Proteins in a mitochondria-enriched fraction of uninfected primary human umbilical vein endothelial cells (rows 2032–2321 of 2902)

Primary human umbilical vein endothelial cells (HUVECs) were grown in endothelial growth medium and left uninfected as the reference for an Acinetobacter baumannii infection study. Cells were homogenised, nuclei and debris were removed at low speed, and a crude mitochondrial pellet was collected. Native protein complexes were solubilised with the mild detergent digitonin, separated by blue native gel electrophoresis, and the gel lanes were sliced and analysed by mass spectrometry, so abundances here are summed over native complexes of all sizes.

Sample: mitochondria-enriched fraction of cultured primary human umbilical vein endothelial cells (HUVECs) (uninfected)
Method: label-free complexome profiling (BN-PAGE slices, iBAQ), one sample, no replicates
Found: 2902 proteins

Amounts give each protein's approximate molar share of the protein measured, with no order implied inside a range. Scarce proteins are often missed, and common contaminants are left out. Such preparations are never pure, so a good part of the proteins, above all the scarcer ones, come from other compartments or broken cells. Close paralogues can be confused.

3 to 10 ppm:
symbol	description	known location
AAMDC	Mth938 domain-containing protein	cytoplasm
ABCA3	Phospholipid-transporting ATPase ABCA3	endosome and multivesicular body membrane
ABCD1	ATP-binding cassette sub-family D member 1	peroxisome and mitochondrion
ACO1	Cytoplasmic aconitate hydratase	cytoplasm and cytosol
ACSF3	Malonate--CoA ligase ACSF3, mitochondrial	mitochondrion
ADGRL2	Adhesion G protein-coupled receptor L2	postsynaptic cell membrane
ADH5	Alcohol dehydrogenase class-3	cytoplasm
ADRM1	Proteasomal ubiquitin receptor ADRM1	cytoplasm and nucleus
AIP	AH receptor-interacting protein	cytoplasm
AK4	Adenylate kinase 4, mitochondrial	mitochondrion
ALG2	Alpha-1,3/1,6-mannosyltransferase ALG2	endoplasmic reticulum
ALG6	Dolichyl pyrophosphate Man9GlcNAc2 alpha-1,3-glucosyltransferase	endoplasmic reticulum
ANKFY1	Rabankyrin-5	cytoplasm and endosome membrane
AP1M1	AP-1 complex subunit mu-1	Golgi and cytoplasmic vesicle
AP2A2	AP-2 complex subunit alpha-2	cell membrane and membrane
AP3B1	AP-3 complex subunit beta-1	cytoplasmic vesicle and clathrin-coated vesicle membrane
APOOL	MICOS complex subunit MIC27	mitochondrion
ARFRP1	ADP-ribosylation factor-related protein 1	Golgi
ASF1A	Histone chaperone ASF1A	nucleus and chromosome
ASPH	Aspartyl/asparaginyl beta-hydroxylase	endoplasmic reticulum and sarcoplasmic reticulum membrane
ATG9A	Autophagy-related protein 9A	preautophagosomal structure membrane and cytoplasmic vesicle
ATP11A	Phospholipid-transporting ATPase IH	cell membrane and early endosome
ATP2B1	Plasma membrane calcium-transporting ATPase 1	cell membrane and basolateral cell membrane
ATP2C1	Calcium-transporting ATPase type 2C member 1	Golgi
ATP6V0D2	V-type proton ATPase subunit d 2	
ATP6V1F	V-type proton ATPase subunit F	cytoplasmic vesicle and secretory vesicle
BACC1	BPTF-associated chromatin complex component 1	nucleus
BANF1	Barrier-to-autointegration factor	nucleus and chromosome
BCKDK	Branched-chain alpha-ketoacid dehydrogenase kinase	mitochondrion
BET1	BET1 homolog	endoplasmic reticulum and Golgi
CAB39	Calcium-binding protein 39	cytoplasm
CBR3	Carbonyl reductase [NADPH] 3	cytoplasm
CCDC124	Coiled-coil domain-containing protein 124	cytoplasm and cytoskeleton
CCDC134	Coiled-coil domain-containing protein 134	endoplasmic reticulum and secreted
CD274	Programmed cell death 1 ligand 1	cell membrane and early endosome membrane
CEBPZ	CCAAT/enhancer-binding protein zeta	nucleus
CIAO2B	Cytosolic iron-sulfur assembly component 2B	nucleus and cytoplasm
CLCN3	H(+)/Cl(-) exchange transporter 3	early endosome membrane and late endosome membrane
CLCN7	H(+)/Cl(-) exchange transporter 7	lysosome
CLIP1	CAP-Gly domain-containing linker protein 1	cytoplasm and cytoskeleton
CLN5	Bis(monoacylglycero)phosphate synthase CLN5	lysosome and membrane
CLTB	Clathrin light chain B	cytoplasmic vesicle membrane and membrane
CNN2	Calponin-2	
COASY	Bifunctional coenzyme A synthase	cytoplasm and mitochondrion
COLEC12	Collectin-12	membrane
COPE	Coatomer subunit epsilon	cytoplasm and Golgi
COQ5	2-methoxy-6-polyprenyl-1,4-benzoquinol methylase, mitochondrial	mitochondrion
CPPED1	Serine/threonine-protein phosphatase CPPED1	cytoplasm
CPSF7	Cleavage and polyadenylation specificity factor subunit 7	nucleus and cytoplasm
CTSL	Procathepsin L	lysosome and apical cell membrane
CUL1	Cullin-1	
CUL4A	Cullin-4A	
CUL5	Cullin-5	nucleus
CZIB	CXXC motif containing zinc binding protein	
DAB2	Disabled homolog 2	cytoplasm and cytoplasmic vesicle
DAG1	Dystroglycan 1	secreted and extracellular space
DARS2	Aspartate--tRNA ligase, mitochondrial	mitochondrion
DDAH1	N(G),N(G)-dimethylarginine dimethylaminohydrolase 1	
DDT/DDTL	D-dopachrome decarboxylase	cytoplasm
DDX39A	ATP-dependent RNA helicase DDX39A	nucleus and cytoplasm
DDX42	ATP-dependent RNA helicase DDX42	cytoplasm and nucleus
DDX46	Probable ATP-dependent RNA helicase DDX46	nucleus and cajal body
DDX47	Probable ATP-dependent RNA helicase DDX47	nucleus and nucleolus
DDX50	ATP-dependent RNA helicase DDX50	nucleus and nucleolus
DEK	Protein DEK	nucleus
DMBT1	Scavenger receptor cysteine-rich domain-containing protein DMBT1	secreted
DNAJA3	DnaJ homolog subfamily A member 3, mitochondrial	mitochondrion and cytoplasm
DNAJC30	DnaJ homolog subfamily C member 30, mitochondrial	mitochondrion
DNAJC7	DnaJ homolog subfamily C member 7	cytoplasm and nucleus
DNPEP	Aspartyl aminopeptidase	cytoplasm
DPP4	Dipeptidyl peptidase 4	secreted and cell membrane
DPP9	Dipeptidyl peptidase 9	cytoplasm and cytosol
DYNLL1	Dynein light chain 1, cytoplasmic	cytoplasm and cytoskeleton
EDEM3	ER degradation-enhancing alpha-mannosidase-like protein 3	endoplasmic reticulum
EIF2S2	Eukaryotic translation initiation factor 2 subunit 2	cytoplasm and cytosol
EIF3M	Eukaryotic translation initiation factor 3 subunit M	cytoplasm
ELOC	Elongin-C	nucleus
EPHB2	Ephrin type-B receptor 2	cell membrane and cell projection
EXD2	Exonuclease 3'-5' domain-containing protein 2	mitochondrion and nucleus
EXOSC9	Exosome complex component RRP45	cytoplasm and nucleus
FAF1	FAS-associated factor 1	nucleus
FAM114A1	Protein NOXP20	cytoplasm
FAM98A	Protein FAM98A	
FARS2	Phenylalanine--tRNA ligase, mitochondrial	mitochondrion
FDX1	Adrenodoxin, mitochondrial	mitochondrion
FSTL1	Follistatin-related protein 1	secreted
FTL	Ferritin light chain	cytoplasmic vesicle and autophagosome
FTO	Alpha-ketoglutarate-dependent dioxygenase FTO	nucleus and cytoplasm
GALE	UDP-glucose 4-epimerase	
GCAT	2-amino-3-ketobutyrate coenzyme A ligase, mitochondrial	mitochondrion and nucleus
GFM2	Ribosome-releasing factor 2, mitochondrial	mitochondrion
GGCT	Gamma-glutamylcyclotransferase	
GGH	Gamma-glutamyl hydrolase	secreted and extracellular space
GGT5	Glutathione hydrolase 5 proenzyme	membrane
GIMAP7	GTPase IMAP family member 7	lipid droplet and cytoplasm
GK/GK3	Glycerol kinase	mitochondrion and nucleus
GLDC	Glycine dehydrogenase (decarboxylating), mitochondrial	mitochondrion
GMFB	Glia maturation factor beta	
GMPPA	Mannose-1-phosphate guanylyltransferase regulatory subunit alpha	cytoplasm
GOLGA5	Golgin subfamily A member 5	Golgi
GOLPH3	Golgi phosphoprotein 3	Golgi and mitochondrion
GRAP	GRB2-related adapter protein	membrane and synapse
GSTM3	Glutathione S-transferase Mu 3	cytoplasm
GTPBP10	GTP-binding protein 10	nucleus and nucleolus
GUK1	Guanylate kinase	photoreceptor inner segment and cytoplasm
H1-10	Histone H1.10	nucleus and chromosome
HARS2	Histidine--tRNA ligase, mitochondrial	mitochondrion
HAX1	HCLS1-associated protein X-1	mitochondrion and endoplasmic reticulum
HDGFL2	Hepatoma-derived growth factor-related protein 2	nucleus and cytoplasm
HDHD3	Haloacid dehalogenase-like hydrolase domain-containing protein 3	
HGS	Hepatocyte growth factor-regulated tyrosine kinase substrate	cytoplasm and early endosome membrane
HOOK3	Protein Hook homolog 3	cytoplasm and cytoskeleton
HSPA2	Heat shock-related 70 kDa protein 2	cytoplasm and cytoskeleton
IMPDH1	Inosine-5'-monophosphate dehydrogenase 1	cytoplasm and nucleus
IPO4	Importin-4	cytoplasm and nucleus
ITGB5	Integrin beta-5	cell membrane
ITPA	Inosine triphosphate pyrophosphatase	cytoplasm
KIAA0825	Uncharacterized protein KIAA0825	
LACTB	Serine beta-lactamase-like protein LACTB, mitochondrial	mitochondrion
LGALS7	Galectin-7	cytoplasm and nucleus
LIMA1	LIM domain and actin-binding protein 1	cytoplasm and cell junction
LMNB1	Lamin-B1	nucleus
LPCAT4	Lysophospholipid acyltransferase LPCAT4	endoplasmic reticulum
LRRC32	Transforming growth factor beta activator LRRC32	cell membrane and cell surface
LSM8	U6 snRNA-associated Sm-like protein LSm8	nucleus
LY75	Lymphocyte antigen 75	membrane
LYN/HCK	Tyrosine-protein kinase Lyn	cell membrane and nucleus
MALSU1	Mitochondrial assembly of ribosomal large subunit protein 1	mitochondrion
MAN2A1	Alpha-mannosidase 2	Golgi
MAN2B1	Lysosomal alpha-mannosidase	lysosome
MAOA	Amine oxidase [flavin-containing] A	mitochondrion
MAP2K1	Dual specificity mitogen-activated protein kinase kinase 1	cytoplasm and cytoskeleton
MAP4K4/MINK1	Mitogen-activated protein kinase kinase kinase kinase 4	cytoplasm
MCAT	Malonyl-CoA-acyl carrier protein transacylase, mitochondrial	mitochondrion
MCOLN1	Mucolipin-1	late endosome membrane and lysosome
MCUR1	Mitochondrial calcium uniporter regulator 1	mitochondrion
MEAK7	MTOR-associated protein MEAK7	membrane and cytoplasm
MFN2	Mitofusin-2	mitochondrion
MGAT2	Alpha-1,6-mannosyl-glycoprotein 2-beta-N-acetylglucosaminyltransferase	Golgi
MIA2	Melanoma inhibitory activity protein 2	endoplasmic reticulum
MMAB	Corrinoid adenosyltransferase MMAB	mitochondrion
MME	Neprilysin	cell membrane
MPV17	Mitochondrial inner membrane protein Mpv17	mitochondrion
MRPL35	Large ribosomal subunit protein bL35m	mitochondrion
MRRF	Ribosome-recycling factor, mitochondrial	mitochondrion
MT-CO3	Cytochrome c oxidase subunit 3	mitochondrion
MTA2	Metastasis-associated protein MTA2	nucleus
MTARC2	Mitochondrial amidoxime reducing component 2	mitochondrion and peroxisome
MTPAP	Poly(A) RNA polymerase, mitochondrial	cytoplasm and mitochondrion
MTREX	Exosome RNA helicase MTR4	nucleus and nucleoplasm
MYCBP	c-Myc-binding protein	cytoplasm and nucleus
NAGPA	N-acetylglucosamine-1-phosphodiester alpha-N-acetylglucosaminidase	Golgi
NCKAP1	Nck-associated protein 1	cell membrane and cell projection
NDUFAF7	Protein arginine methyltransferase NDUFAF7, mitochondrial	mitochondrion
NOA1	Nitric oxide-associated protein 1	mitochondrion
NSUN2	RNA cytosine C(5)-methyltransferase NSUN2	nucleus and nucleolus
NSUN4	5-cytosine rRNA methyltransferase NSUN4	mitochondrion
NT5DC3	5'-nucleotidase domain-containing protein 3	
NUDCD1	NudC domain-containing protein 1	cytoplasm and nucleus
NUP54	Nucleoporin p54	nucleus and nuclear pore complex
NUP93	Nuclear pore complex protein Nup93	nucleus and nuclear pore complex
OSBPL9	Oxysterol-binding protein-related protein 9	late endosome membrane and Golgi
PAPOLA/PAPOLB	Poly(A) polymerase alpha	cytoplasm and nucleus
PARVA	Alpha-parvin	cell junction and focal adhesion
PBDC1	Protein PBDC1	
PC	Pyruvate carboxylase, mitochondrial	mitochondrion
PDAP1	28 kDa heat- and acid-stable phosphoprotein	
PEAR1	Platelet endothelial aggregation receptor 1	cell membrane and cell projection
PEF1	Peflin	cytoplasm and endoplasmic reticulum
PFDN6	Prefoldin subunit 6	
PGLS	6-phosphogluconolactonase	cytoplasm
PHF5A	PHD finger-like domain-containing protein 5A	nucleus
PI4K2A	Phosphatidylinositol 4-kinase type 2-alpha	Golgi and membrane raft
PICALM	Phosphatidylinositol-binding clathrin assembly protein	cell membrane and membrane
PIEZO1	Piezo-type mechanosensitive ion channel component 1	endoplasmic reticulum and cell membrane
PIN1	Peptidyl-prolyl cis-trans isomerase NIMA-interacting 1	nucleus and cytoplasm
PLA2G4A	Cytosolic phospholipase A2	cytoplasm and Golgi
PLAA	Phospholipase A-2-activating protein	nucleus and cytoplasm
PLD1	Phospholipase D1	cytoplasm and perinuclear region
PLXNB2	Plexin-B2	cell membrane
PNPO	Pyridoxine-5'-phosphate oxidase	
POLR1A	DNA-directed RNA polymerase I subunit RPA1	nucleus and nucleolus
POLR2E	DNA-directed RNA polymerases I, II, and III subunit RPABC1	nucleus and nucleolus
POLR2H	DNA-directed RNA polymerases I, II, and III subunit RPABC3	nucleus and nucleolus
PPIE	Peptidyl-prolyl cis-trans isomerase E	nucleus
PPP1CB	Serine/threonine-protein phosphatase PP1-beta catalytic subunit	cytoplasm and nucleus
PPP1R7	Protein phosphatase 1 regulatory subunit 7	nucleus
PPP5C	Serine/threonine-protein phosphatase 5	nucleus and cytoplasm
PREB	Guanine nucleotide-exchange factor SEC12	endoplasmic reticulum and nucleus
PREP	Prolyl endopeptidase	cytoplasm
PRNP	Major prion protein	cell membrane and Golgi
PRPF40A	Pre-mRNA-processing factor 40 homolog A	nucleus
PRRC1	Protein PRRC1	Golgi and cytoplasm
PSMB10	Proteasome subunit beta type-10	cytoplasm and nucleus
PSMB9	Proteasome subunit beta type-9	cytoplasm and nucleus
PSME3IP1	PSME3-interacting protein	nucleus
PSME4	Proteasome activator complex subunit 4	cytoplasm and cytosol
PTDSS2	Phosphatidylserine synthase 2	endoplasmic reticulum
PTGS2	Prostaglandin G/H synthase 2	microsome membrane and endoplasmic reticulum
PWP1	Periodic tryptophan protein 1 homolog	nucleus and nucleolus
PXDN	Peroxidasin homolog	secreted and extracellular space
PYGL	Glycogen phosphorylase, liver form	cytoplasm and cytosol
QTRT2	Queuine tRNA-ribosyltransferase accessory subunit 2	cytoplasm and mitochondrion
RAB12	Ras-related protein Rab-12	recycling endosome membrane and lysosome
RAB30	Ras-related protein Rab-30	membrane and Golgi
RAB31	Ras-related protein Rab-31	Golgi and early endosome
RAB4B	Ras-related protein Rab-4B	cell membrane and early endosome membrane
RAVER1	Ribonucleoprotein PTB-binding 1	nucleus and cytoplasm
RBM25	RNA-binding protein 25	nucleus and cytoplasm
RBM8A	RNA-binding protein 8A	nucleus and cytoplasm
RDH14	Retinol dehydrogenase 14	
RFTN1	Raftlin	cell membrane and cytoplasm
RHOJ	Rho-related GTP-binding protein RhoJ	cell membrane
RMND1	Required for meiotic nuclear division protein 1 homolog	mitochondrion
ROCK2	Rho-associated protein kinase 2	cytoplasm and cell membrane
RPP30	Ribonuclease P protein subunit p30	nucleus and nucleolus
RRAGC/RRAGD	Ras-related GTP-binding protein C	cytoplasm and nucleus
RUSF1	RUS family member 1	membrane
SAFB/SAFB2	Scaffold attachment factor B1	nucleus
SCRIB	Protein scribble homolog	cell membrane and cell junction
SCRN1	Secernin-1	cytoplasm
SDCBP	Syntenin-1	cell junction and focal adhesion
SEC24A	Protein transport protein Sec24A	cytoplasmic vesicle and copii-coated vesicle membrane
SEPTIN10	Septin-10	cytoplasm and cytoskeleton
SEPTIN9	Septin-9	cytoplasm and cytoskeleton
SFXN4	Sideroflexin-4	mitochondrion
SIRT3	NAD-dependent protein deacetylase sirtuin-3, mitochondrial	mitochondrion
SIRT5	NAD-dependent protein deacylase sirtuin-5, mitochondrial	mitochondrion and cytoplasm
SKIC8	Superkiller complex protein 8	nucleus and cytoplasm
SLC12A4	Solute carrier family 12 member 4	cell membrane
SLC1A4	Neutral amino acid transporter A	membrane and melanosome
SLC25A15	Mitochondrial ornithine transporter 1	mitochondrion
SLC25A21	Mitochondrial 2-oxodicarboxylate carrier	mitochondrion
SLC25A33/SLC25A36	Solute carrier family 25 member 33	mitochondrion
SLC30A9	Proton-coupled zinc antiporter SLC30A9, mitochondrial	mitochondrion and nucleus
SLC37A4	Glucose-6-phosphate exchanger SLC37A4	endoplasmic reticulum
SLC38A7	Sodium-coupled neutral amino acid transporter 7	lysosome and cell projection
SMARCE1	SWI/SNF-related matrix-associated actin-dependent regulator of chromatin subfamily E member 1	nucleus
SMDT1	Essential MCU regulator, mitochondrial	mitochondrion
SMIM12	Small integral membrane protein 12	membrane
SNX6	Sorting nexin-6	early endosome and early endosome membrane
SPG21	Maspardin	cytoplasm and cytosol
SPG7	Mitochondrial inner membrane m-AAA protease component paraplegin	mitochondrion
SQLE	Squalene monooxygenase	microsome membrane and endoplasmic reticulum
SRP68	Signal recognition particle subunit SRP68	cytoplasm and nucleus
SRSF10/SRSF12	Serine/arginine-rich splicing factor 10	nucleus and cytoplasm
STX8	Syntaxin-8	membrane
STXBP1	Syntaxin-binding protein 1	cytoplasm and cytosol
SUGP2	SURP and G-patch domain-containing protein 2	nucleus
SURF1	Surfeit locus protein 1	mitochondrion
TCERG1	Transcription elongation regulator 1	nucleus
TGOLN2	Trans-Golgi network integral membrane protein 2	cell membrane and Golgi
THRAP3	Thyroid hormone receptor-associated protein 3	nucleus and nucleoplasm
TIA1	Cytotoxic granule associated RNA binding protein TIA1	nucleus and cytoplasm
TIE1	Tyrosine-protein kinase receptor Tie-1	cell membrane
TIGAR	Fructose-2,6-bisphosphatase TIGAR	cytoplasm and nucleus
TIMM17B	Mitochondrial import inner membrane translocase subunit Tim17-B	mitochondrion
TIMM21	Mitochondrial import inner membrane translocase subunit Tim21	mitochondrion
TK2	Thymidine kinase 2, mitochondrial	mitochondrion
TMCC3	Transmembrane and coiled-coil domain protein 3	endoplasmic reticulum
TMEM181	Transmembrane protein 181	membrane
TMF1	TATA element modulatory factor	cytoplasm and nucleus
TOMM40L	Mitochondrial import receptor subunit TOM40B	mitochondrion
TOR1AIP1	Torsin-1A-interacting protein 1	nucleus
TOR2A	Torsin-2A	endoplasmic reticulum
TPD52	Tumor protein D52	
TPM1	Tropomyosin 1	
TPP2	Tripeptidyl-peptidase 2	cytoplasm and nucleus
TRA2A	Transformer-2 protein homolog alpha	nucleus
TRAPPC3	Trafficking protein particle complex subunit 3	Golgi and endoplasmic reticulum
TRMT1	tRNA (guanine(26)-N(2))-dimethyltransferase	mitochondrion and nucleus
TRMT5	tRNA (guanine(37)-N(1))-methyltransferase	mitochondrion and nucleus
TSNAX	Translin-associated protein X	cytoplasm and perinuclear region
TSTD1	Thiosulfate:glutathione sulfurtransferase	cytoplasm and perinuclear region
TTC1	Tetratricopeptide repeat protein 1	
TTC19	Tetratricopeptide repeat protein 19, mitochondrial	mitochondrion
TTYH3	Protein tweety homolog 3	cell membrane
UBXN1	UBX domain-containing protein 1	cytoplasm
UCHL3	Ubiquitin carboxyl-terminal hydrolase isozyme L3	cytoplasm
UQCC2	Ubiquinol-cytochrome c reductase complex assembly factor 2	mitochondrion
USE1	Vesicle transport protein USE1	endoplasmic reticulum
USP39	Ubiquitin carboxyl-terminal hydrolase 39	nucleus
UTRN	Utrophin	postsynaptic cell membrane and cytoplasm
VMA12	Vacuolar ATPase assembly protein VMA12	cytoplasmic vesicle and copi-coated vesicle membrane
VMA22	Vacuolar ATPase assembly protein VMA22	endosome and lysosome
VTI1B	Vesicle transport through interaction with t-SNAREs homolog 1B	early endosome membrane and late endosome membrane
XRN2	5'-3' exoribonuclease 2	nucleus and nucleolus
ZDHHC5	Palmitoyltransferase ZDHHC5	cell membrane and synapse
ZFR	Zinc finger RNA-binding protein	nucleus and cytoplasm
ZG16B	Pancreatic adenocarcinoma up-regulated factor	secreted and cytoplasm